# Whole-cell proteome of polarized ferret pancreatic duct epithelial cells, wild-type and CFTR-knockout combined [1-292 of 584]

Epithelial cells from the pancreatic ducts of domestic ferrets were grown long term in culture until they formed a polarized layer, then lysed to sample their cellular proteins. The cells came from wild-type and CFTR-knockout animals, and both genotypes are combined here. CFTR is an anion channel that drives chloride and bicarbonate secretion by duct cells. Its loss causes cystic fibrosis, in which the pancreas is damaged early.

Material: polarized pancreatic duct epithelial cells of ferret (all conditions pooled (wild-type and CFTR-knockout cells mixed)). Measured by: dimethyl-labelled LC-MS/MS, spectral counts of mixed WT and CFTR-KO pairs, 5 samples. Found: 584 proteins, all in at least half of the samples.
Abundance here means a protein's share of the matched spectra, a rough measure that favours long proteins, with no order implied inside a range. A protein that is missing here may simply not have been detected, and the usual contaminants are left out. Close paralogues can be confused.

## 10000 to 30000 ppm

| id | name |
| --- | --- |
| ACTB | actin, cytoplasmic 1 |
| ANXA2 | annexin A2 |
| ATP5A1 | ATP synthase subunit alpha, mitochondrial |
| ATP5B | ATP synthase subunit beta, mitochondrial |
| GAPDH | glyceraldehyde-3-phosphate dehydrogenase |
| HSPA8 | heat shock cognate 71 kDa protein |
| KRT19 | keratin, type I cytoskeletal 19 |
| KRT7 | keratin, type II cytoskeletal 7 |
| KRT8 | keratin, type II cytoskeletal 8 |
| LMNA | lamin |
| LOC101692760 | myosin-9 |
| PDIA3 | protein disulfide-isomerase A3 |
| PGK1 | phosphoglycerate kinase 1 |
| PLEC | plectin |
| XM_004738190 | transketolase |

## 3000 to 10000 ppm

| gene or accession | description |
| --- | --- |
| ACO2 | aconitate hydratase, mitochondrial |
| ACTN1 | alpha-actinin-1 isoform X3 |
| ACTN4 | alpha-actinin-4 isoform X1 |
| AHNAK | neuroblast differentiation-associated protein AHNAK isoform X2 |
| ALDH1A1 | retinal dehydrogenase 1 |
| ANXA1 | annexin A1 |
| ANXA3 | annexin A3 |
| ANXA4 | annexin A4 |
| ATP1A1 | sodium/potassium-transporting ATPase subunit alpha-1 isoform X2 |
| ATP5C1 | ATP synthase subunit gamma, mitochondrial isoform X1 |
| CAPG | macrophage-capping protein |
| CLTC | clathrin heavy chain 1 isoform X1 |
| CTSD | cathepsin D |
| EEF2 | elongation factor 2 |
| EIF4A1 | eukaryotic initiation factor 4A-I isoform X1 |
| ENO1 | alpha-enolase isoform X1 |
| EPHX1 | epoxide hydrolase 1 |
| FLNB | filamin-B isoform X1 |
| GOT2 | aspartate aminotransferase, mitochondrial |
| GPX1 | glutathione peroxidase 1 |
| GSTP1 | glutathione S-transferase P |
| HADHA | trifunctional enzyme subunit alpha, mitochondrial isoform X1 |
| HADHB | trifunctional enzyme subunit beta, mitochondrial |
| HNRNPA2B1 | heterogeneous nuclear ribonucleoproteins A2/B1 isoform X1 |
| HNRNPK | heterogeneous nuclear ribonucleoprotein K isoform X1 |
| HSP90AB1 | heat shock protein HSP 90-beta |
| HSP90B1 | endoplasmin |
| HSPA5 | 78 kDa glucose-regulated protein |
| HSPA9 | stress-70 protein, mitochondrial |
| HSPD1 | 60 kDa heat shock protein, mitochondrial |
| IDH1 | isocitrate dehydrogenase |
| IQGAP1 | ras GTPase-activating-like protein IQGAP1 |
| KRT18 | keratin, type I cytoskeletal 18 isoform X1 |
| LDHA | dehydrogenase A |
| LMNB1 | lamin-B1 |
| LOC101671734 | histone H2B type 2-F |
| LOC101672541 | elongation factor 1-alpha 1 |
| LOC101672565 | nucleoside diphosphate kinase B |
| LOC101676607 | histone H1.2 |
| LOC101680276 | tubulin alpha-1B chain |
| LOC101683478 | Uncharacterized protein LOC101683478 |
| LOC101686650 | tubulin beta-2B chain |
| LOC101688357 | creatine kinase U-type, mitochondrial |
| LOC101688994 | peroxiredoxin-1 |
| LOC101693255 | annexin A8 |
| MDH2 | malate dehydrogenase, mitochondrial |
| MYL6 | myosin light polypeptide 6 isoform X2 |
| P4HB | protein disulfide-isomerase |
| PFN1 | profilin-1 |
| PPIA | peptidyl-prolyl cis-trans isomerase A |
| PRDX5 | peroxiredoxin-5, mitochondrial |
| S100P | protein S100-P |
| SLC25A5 | ADP/ATP translocase 2 |
| SPTAN1 | spectrin alpha chain, non-erythrocytic 1 isoform X1 |
| SPTBN1 | spectrin beta chain, non-erythrocytic 1 isoform X1 |
| TPI1 | triosephosphate isomerase |
| VDAC2 | voltage-dependent anion-selective channel protein 2 isoform X1 |
| XM_004741519 | 6-phosphogluconate dehydrogenase, decarboxylating |
| XM_004747483 | transitional endoplasmic reticulum ATPase isoform X1 |
| XM_004758345 | pyruvate kinase PKM isoform X2 |
| XM_004770863 | ezrin isoform X1 |
| XM_004773115 | citrate synthase, mitochondrial |
| XM_004773905 | major vault protein isoform X1 |
| YWHAE | 14-3-3 protein epsilon isoform X1 |
| YWHAZ | 14-3-3 protein zeta/delta |

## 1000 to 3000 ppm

| id | description |
| --- | --- |
| ABHD14B | alpha/beta hydrolase domain-containing protein 14B |
| ACAA2 | 3-ketoacyl-CoA thiolase, mitochondrial isoform X1 |
| ACADM | medium-chain specific acyl-CoA dehydrogenase, mitochondrial |
| ACADVL | very long-chain specific acyl-CoA dehydrogenase, mitochondrial |
| ACSF2 | acyl-CoA synthetase family member 2, mitochondrial |
| ACTA2 | actin, aortic smooth muscle |
| ACTR3 | actin-related protein 3 |
| AGR2 | anterior gradient protein 2 homolog |
| ALDH4A1 | delta-1-pyrroline-5-carboxylate dehydrogenase, mitochondrial |
| ALDOA | fructose-bisphosphate aldolase A isoform X1 |
| ANXA11 | annexin A11 |
| ANXA5 | annexin A5 |
| ARPC3 | actin-related protein 2/3 complex subunit 3 |
| ASAH1 | acid ceramidase isoform X1 |
| ATP2A2 | sarcoplasmic/endoplasmic reticulum calcium ATPase 2 |
| ATP5H | ATP synthase subunit d, mitochondrial |
| ATP5O | ATP synthase subunit O, mitochondrial |
| ATP6V1A | V-type proton ATPase catalytic subunit A |
| BPNT1 | 3&apos |
| CALM1 | calmodulin |
| CALR | calreticulin |
| CANX | calnexin |
| CAP1 | adenylyl cyclase-associated protein 1 isoform X2 |
| CAPN1 | calpain-1 catalytic subunit |
| CAPN2 | calpain-2 catalytic subunit |
| CAPNS1 | calpain small subunit 1 |
| CAPZA1 | F-actin-capping protein subunit alpha-1 |
| CAST | calpastatin isoform X1 |
| CDC42 | cell division control protein 42 homolog isoform X1 |
| CEACAM1 | carcinoembryonic antigen-related cell adhesion molecule 1 isoform X1 |
| CFL1 | cofilin-1 isoform X1 |
| CLIC1 | chloride intracellular channel protein 1 |
| CMPK1 | UMP-CMP kinase |
| CNDP2 | cytosolic non-specific dipeptidase |
| CTNND1 | catenin delta-1 isoform X1 |
| DPP7 | dipeptidyl peptidase 2 isoform X2 |
| ECHS1 | enoyl-CoA hydratase, mitochondrial, partial |
| ERP29 | endoplasmic reticulum resident protein 29 |
| ETFA | electron transfer flavoprotein subunit alpha, mitochondrial |
| ETFB | electron transfer flavoprotein subunit beta isoform X1 |
| ETHE1 | persulfide dioxygenase ETHE1, mitochondrial isoform X1 |
| FABP5 | fatty acid-binding protein, epidermal, partial |
| FCGBP | IgGFc-binding protein isoform X1 |
| G6PD | glucose-6-phosphate 1-dehydrogenase isoform X1 |
| GANAB | neutral alpha-glucosidase AB isoform X1 |
| GDI2 | rab GDP dissociation inhibitor beta |
| GLRX | glutaredoxin-1 |
| GLUD1 | glutamate dehydrogenase 1, mitochondrial |
| GNAI2 | guanine nucleotide-binding protein G(i) subunit alpha-2 |
| GNB1 | guanine nucleotide-binding protein G(I)/G(S)/G(T) subunit beta-1 |
| GNB2L1 | guanine nucleotide-binding protein subunit beta-2-like 1 |
| GPD2 | glycerol-3-phosphate dehydrogenase, mitochondrial isoform X1 |
| GSTK1 | glutathione S-transferase kappa 1 isoform X1 |
| HADH | hydroxyacyl-coenzyme A dehydrogenase, mitochondrial |
| HNRNPAB | heterogeneous nuclear ribonucleoprotein A/B isoform X1 |
| HNRNPC | heterogeneous nuclear ribonucleoproteins C1/C2 isoform X4 |
| HNRNPD | heterogeneous nuclear ribonucleoprotein D0 isoform X1 |
| HNRNPH1 | heterogeneous nuclear ribonucleoprotein H isoform X1 |
| HNRNPM | heterogeneous nuclear ribonucleoprotein M isoform X1 |
| HNRNPR | heterogeneous nuclear ribonucleoprotein R isoform X1 |
| HNRNPU | heterogeneous nuclear ribonucleoprotein U, partial |
| HSD17B4 | peroxisomal multifunctional enzyme type 2 |
| HSP90AA1 | heat shock protein HSP 90-alpha |
| HSPE1 | 10 kDa heat shock protein, mitochondrial |
| LAMP1 | lysosome-associated membrane glycoprotein 1 |
| LAP3 | cytosol aminopeptidase |
| LCP1 | plastin-2 isoform X2 |
| LGALS3 | galectin-3 isoform X1 |
| LGALS3BP | galectin-3-binding protein |
| LOC101669926 | heat shock 70 kDa protein 1 |
| LOC101672152 | cytochrome b-c1 complex subunit 2, mitochondrial |
| LOC101673784 | glutathione S-transferase P |
| LOC101676651 | myosin-9-like |
| LOC101676693 | beta-galactosidase isoform X1 |
| LOC101677793 | glutathione S-transferase Mu 1, partial |
| LOC101679966 | tubulin alpha-1C chain |
| LOC101680163 | cytochrome c oxidase subunit 4 isoform 1, mitochondrial |
| LOC101684324 | cytochrome c oxidase subunit 5B, mitochondrial |
| LOC101686332 | 60S ribosomal protein L14 |
| LOC101691097 | cytochrome b5 |
| LOC101692922 | 40S ribosomal protein S2-like |
| LOC101694055 | cytochrome b-c1 complex subunit 1, mitochondrial |
| MDH1 | malate dehydrogenase, cytoplasmic |
| MUC1 | mucin-1 isoform X1 |
| MYH14 | myosin-14 |
| MYOF | myoferlin isoform X1 |
| NPEPPS | puromycin-sensitive aminopeptidase isoform X1 |
| OGDH | 2-oxoglutarate dehydrogenase, mitochondrial isoform X2 |
| PARK7 | protein deglycase DJ-1 isoform X1 |
| PDHB | pyruvate dehydrogenase E1 component subunit beta, mitochondrial |
| PDIA4 | protein disulfide-isomerase A4 |
| PDIA6 | protein disulfide-isomerase A6 |
| PDXK | pyridoxal kinase |
| PGAM1 | phosphoglycerate mutase 1 |
| PHB2 | prohibitin-2 isoform X1 |
| PPIB | peptidyl-prolyl cis-trans isomerase B |
| PRDX3 | thioredoxin-dependent peroxide reductase, mitochondrial |
| PRDX4 | peroxiredoxin-4 |
| PRDX6 | peroxiredoxin-6 |
| PSAP | prosaposin isoform X1 |
| PTBP1 | polypyrimidine tract-binding protein 1 isoform X1 |
| PYGB | glycogen phosphorylase, brain form |
| RAB11A | ras-related protein Rab-11A |
| RPL5 | 60S ribosomal protein L5 isoform X1 |
| RPL6 | 60S ribosomal protein L6 |
| RPL8 | 60S ribosomal protein L8 |
| RPLP0 | 60S acidic ribosomal protein P0 |
| RPLP2 | 60S acidic ribosomal protein P2 |
| RPN1 | dolichyl-diphosphooligosaccharide--protein glycosyltransferase subunit 1 |
| RPS16 | 40S ribosomal protein S16 |
| RPS18 | 40S ribosomal protein S18 |
| RPS3 | 40S ribosomal protein S3 |
| RPS3A | 40S ribosomal protein S3a |
| RPS8 | 40S ribosomal protein S8 |
| RPSA | 40S ribosomal protein SA |
| S100A6 | protein S100-A6 |
| SCP2 | non-specific lipid-transfer protein |
| SDHA | succinate dehydrogenase [ubiquinone] flavoprotein subunit, mitochondrial |
| SELENBP1 | selenium-binding protein 1 |
| SFPQ | splicing factor, proline- and glutamine-rich |
| SLC25A24 | calcium-binding mitochondrial carrier protein SCaMC-1 isoform X1 |
| SLC25A3 | phosphate carrier protein, mitochondrial isoform X1 |
| SQRDL | sulfide:quinone oxidoreductase, mitochondrial |
| STOM | erythrocyte band 7 integral membrane protein |
| SUCLG1 | succinyl-CoA ligase |
| SYNCRIP | heterogeneous nuclear ribonucleoprotein Q isoform X1 |
| TAGLN2 | transgelin-2 |
| TALDO1 | transaldolase |
| TMED10 | transmembrane emp24 domain-containing protein 10 |
| TMEM43 | transmembrane protein 43 |
| TPM4 | tropomyosin alpha-4 chain isoform X2 |
| TUBB | tubulin beta chain |
| TUBB4B | tubulin beta-4B chain isoform X1 |
| TUFM | elongation factor Tu, mitochondrial, partial |
| TXNDC5 | thioredoxin domain-containing protein 5 |
| UBA1 | ubiquitin-like modifier-activating enzyme 1 |
| UGGT1 | UDP-glucose:glycoprotein glucosyltransferase 1 isoform X1 |
| VDAC1 | voltage-dependent anion-selective channel protein 1 |
| VWA5A | von Willebrand factor A domain-containing protein 5A isoform X1 |
| XM_004739521 | dihydrolipoyl dehydrogenase, mitochondrial |
| XM_004741090 | 14-3-3 protein sigma |
| XM_004743159 | thiosulfate sulfurtransferase isoform X1 |
| XM_004747780 | thioredoxin |
| XM_004750441 | periplakin |
| XM_004759460 | pyruvate carboxylase, mitochondrial isoform X1 |
| XM_004764785 | prohibitin |
| XM_004765189 | glucose-6-phosphate isomerase |
| XM_004769370 | vinculin isoform X1 |
| XM_004769539 | hexokinase-1 isoform X1 |
| XM_013046342 | nucleolin |
| XM_013047373 | gelsolin isoform X2 |
| XM_013048814 | GTP-binding nuclear protein Ran |
| YWHAB | 14-3-3 protein beta/alpha |
| YWHAG | 14-3-3 protein gamma |
| YWHAQ | 14-3-3 protein theta |

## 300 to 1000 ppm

| gene or accession | name |
| --- | --- |
| ACAA1 | 3-ketoacyl-CoA thiolase, peroxisomal |
| ACTR2 | actin-related protein 2 |
| AHCY | adenosylhomocysteinase |
| ALDOC | fructose-bisphosphate aldolase C |
| ANXA10 | annexin A10 |
| ANXA7 | annexin A7 isoform X1 |
| ARHGDIA | rho GDP-dissociation inhibitor 1 |
| ARPC2 | actin-related protein 2/3 complex subunit 2 |
| ARPC4 | actin-related protein 2/3 complex subunit 4 |
| ATP5J | ATP synthase-coupling factor 6, mitochondrial |
| BLVRB | flavin reductase (NADPH) isoform X1 |
| CPNE3 | copine-3 |
| CTNNA1 | catenin alpha-1 |
| CTSA | lysosomal protective protein |
| DLST | dihydrolipoyllysine-residue succinyltransferase component of 2-oxoglutarate dehydrogenase complex, mitochondrial |
| EIF5A2 | eukaryotic translation initiation factor 5A-2 isoform X1 |
| EPPK1 | epiplakin isoform X1 |
| FLNA | filamin-A isoform X1 |
| GPD1L | glycerol-3-phosphate dehydrogenase 1-like protein |
| HEXB | beta-hexosaminidase subunit beta |
| HSPB1 | heat shock protein beta-1 |
| LOC101674608 | cytochrome c1, heme protein, mitochondrial |
| LOC101674880 | 60S ribosomal protein L11 |
| LOC101675829 | 60S ribosomal protein L10a |
| LOC101678375 | histone H1.4 |
| LOC101682519 | alpha-aminoadipic semialdehyde synthase, mitochondrial |
| LOC101682832 | histone H1.0 |
| LOC101686987 | myosin regulatory light polypeptide 9 isoform X1 |
| LOC101692673 | core histone macro-H2A.1 |
| LOC106004896 | myosin-9-like, partial |
| MTHFD1 | C-1-tetrahydrofolate synthase, cytoplasmic, partial |
| NCCRP1 | F-box only protein 50 |
| NPC2 | epididymal secretory protein E1 |
| NPM1 | nucleophosmin isoform X1 |
| PADI1 | protein-arginine deiminase type-1 |
| PEBP1 | phosphatidylethanolamine-binding protein 1 |
| PFKP | ATP-dependent 6-phosphofructokinase, platelet type isoform X1 |
| PSMA5 | proteasome subunit alpha type-5 |
| PTMA | prothymosin alpha isoform X1 |
| RAB10 | ras-related protein Rab-10 |
| RAB1A | ras-related protein Rab-1A |
| RAB5C | ras-related protein Rab-5C |
| RAB7A | ras-related protein Rab-7a |
| RHOA | transforming protein RhoA |
| RPL18 | 60S ribosomal protein L18 |
| RPL4 | 60S ribosomal protein L4 |
| RPL7 | 60S ribosomal protein L7 |
| RPS27A | ubiquitin-40S ribosomal protein S27a |
| RPS5 | 40S ribosomal protein S5, partial |
| SDHB | succinate dehydrogenase [ubiquinone] iron-sulfur subunit, mitochondrial |
| SERPINB5 | serpin B5 |
| SLC25A4 | ADP/ATP translocase 1 |
| SLC9A3R1 | Na(+)/H(+) exchange regulatory cofactor NHE-RF1 |
| SNRPD3 | small nuclear ribonucleoprotein Sm D3 |
| TPT1 | translationally-controlled tumor protein |
| XM_004772736 | junction plakoglobin |
| XM_013058415 | fumarate hydratase, mitochondrial |

The most abundant proteins include the simple-epithelium keratins KRT7, KRT19 and KRT8, of which KRT7 and KRT19 are typical markers of pancreatic duct cells, together with cytoskeletal, glycolytic and mitochondrial housekeeping proteins. Values are each protein's share of the spectra counted in the sample, not absolute amounts. Because wild-type and CFTR-knockout cells are pooled, the list describes duct epithelium in general rather than either genotype. Several ferret entries carry only provisional gene symbols, so their names come from predicted homology.